## A0A0R0KFD0 HMG box domain-containing protein, Glycine max

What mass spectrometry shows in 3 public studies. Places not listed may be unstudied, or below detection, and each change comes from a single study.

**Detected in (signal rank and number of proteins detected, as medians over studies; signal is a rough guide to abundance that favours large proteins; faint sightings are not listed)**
seed | rank 1300 of 3500 (1 study)
leaf | rank 2100 of 7200 (1 study)
alternative protein food | rank 2900 of 4300 (1 study)